**acylaminoacyl-peptidase (dpf-5) in Caenorhabditis elegans**

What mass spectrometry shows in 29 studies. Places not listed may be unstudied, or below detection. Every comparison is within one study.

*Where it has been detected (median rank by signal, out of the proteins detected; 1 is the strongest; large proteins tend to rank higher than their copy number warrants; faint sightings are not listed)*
  embryo: rank 330 of 1900 (1 study)
  whole organism: rank 700 of 4100 (6 studies, 480 to 1000)
  dauer larva: rank 640 of 3100 (1 study)
  whole animal: rank 760 of 4300 (5 studies, 270 to 840)
  whole body: rank 800 of 3300 (8 studies, middle half 450 to 1100)
  young adult: rank 1100 of 5200 (2 studies, 860 to 1300)
  gonad: rank 780 of 2500 (1 study)
  larva: rank 920 of 3300 (1 study)
  whole worm: rank 860 of 1400 (1 study)
  intestine: rank 1100 of 2100 (1 study)
  L4 larva: rank 1100 of 1700 (1 study)
  adult worm: rank 1300 of 2100 (1 study)

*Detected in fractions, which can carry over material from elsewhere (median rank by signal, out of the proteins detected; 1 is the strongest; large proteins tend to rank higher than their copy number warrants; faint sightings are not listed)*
  whole-animal lysate, soluble fraction: rank 410 of 4000 (1 study)
  whole animal, insoluble fraction: rank 650 of 3900 (1 study)

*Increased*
  adult day 10 vs adult day 1 — single whole adult Caenorhabditis elegans worms — 1.7x (n=10)
  adult day 5 vs adult day 1 — single whole adult Caenorhabditis elegans worms — 1.8x (n=11)
  day 5 vs day 1 of adulthood, wild type — whole adult C. elegans worms — 1.6x (n=4)
  day 15 vs day 1 of adulthood, wild type — whole adult C. elegans worms — 2.4x (n=4)
  cisplatin (300 ug/ml, 6 h) vs untreated, in sek-1 mutants — 1-day-old adult Caenorhabditis elegans sek-1 mutant worms — 1.4x (n=4)

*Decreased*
  L3 larvae (exiting dauer) vs dauer larvae — whole daf-2(e1370) mutant Caenorhabditis elegans larvae — 2x (n=3)
  tif-1A RNAi vs control RNAi at adult day 12 — whole adult Caenorhabditis elegans worms fed E. coli HT115 — 2x (n=5)

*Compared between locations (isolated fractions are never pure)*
  gonad vs intestine, tissue pooled from five worms — Caenorhabditis elegans — 1.5x higher (n=4)